# Col11a1 Collagen alpha-1(XI) chain, Rattus norvegicus [P20909]

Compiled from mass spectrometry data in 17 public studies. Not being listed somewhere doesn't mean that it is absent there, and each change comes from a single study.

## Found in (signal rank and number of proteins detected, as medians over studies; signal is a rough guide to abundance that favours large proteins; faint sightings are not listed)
* tendon | #25 of 220 (1 study)
* RCS cells | #230 of 3400 (1 study)
* skin | #140 of 780 (1 study)
* bone marrow mesenchymal stromal cells | #720 of 7300 (1 study)
* muscle | #350 of 1400 (1 study)
* biotube graft | #490 of 1600 (1 study)
* cardiac fibroblasts | #650 of 2800 (1 study)
* cerebrospinal fluid | #600 of 990 (1 study)
* cochlea | #1100 of 2000 (1 study)
* trigeminal ganglion | #2200 of 4800 (1 study)
* kidney | #3200 of 7600 (2 studies, 2800 to 3500)
* astrocytes | #2500 of 3700 (1 study)
* R28 cells | #2900 of 4200 (1 study)
* spinal cord | #4500 of 7100 (1 study)

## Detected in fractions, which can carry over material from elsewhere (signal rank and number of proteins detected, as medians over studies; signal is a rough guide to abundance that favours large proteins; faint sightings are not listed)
* L6 myoblasts, membranes | #740 of 6200 (1 study)

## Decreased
* membrane-enriched fraction of rat L6 myoblast cell line differentiated into myotubes | 3 days of differentiation vs undifferentiated myoblasts | 2.3x (n=3)
* membrane-enriched fraction of rat L6 myoblast cell line differentiated into myotubes | 7-day myotubes vs undifferentiated myoblasts | 3.6x (n=3)

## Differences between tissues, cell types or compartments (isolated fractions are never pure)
* Rattus norvegicus | cardiac fibroblasts vs cardiomyocytes | 31x higher (n=3)
* femoral bone tissue of rats | defect callus with scaffold vs contralateral bone, non-diabetic rats, 21 days | 2.1x lower (n=4)
* femoral bone tissue of rats | defect callus with scaffold vs contralateral bone, diabetic rats, 21 days | 1.5x lower (n=4)
* Rattus norvegicus | skeletal muscle vs liver, both fresh frozen | 13x higher (n=4)